TCDM_10054 (Uncharacterized protein), Trypanosoma cruzi

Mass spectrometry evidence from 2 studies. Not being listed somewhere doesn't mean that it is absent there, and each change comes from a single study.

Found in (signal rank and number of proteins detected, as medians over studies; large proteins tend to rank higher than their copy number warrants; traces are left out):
• cultured cells (Trypanosoma cruzi with Rattus norvegicus) [no. 910 of 3100 (1 study)]
• cultured cells [no. 1600 of 3400 (2 studies, 1400 to 1800)]

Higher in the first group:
• amastigotes vs epimastigotes — Trypanosoma cruzi Sylvio X10 amastigotes purified from infected H9-C2 cardiomyocyte cultures vs Trypanosoma cruzi Sylvio X10 epimastigotes from axenic culture — 1.8x (n=4)

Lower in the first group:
• cell-derived trypomastigotes vs epimastigotes — Trypanosoma cruzi Sylvio X10 cell culture-derived trypomastigotes from infected H9-C2 cardiomyocyte cultures vs Trypanosoma cruzi Sylvio X10 epimastigotes from axenic culture — 1.4x (n=4)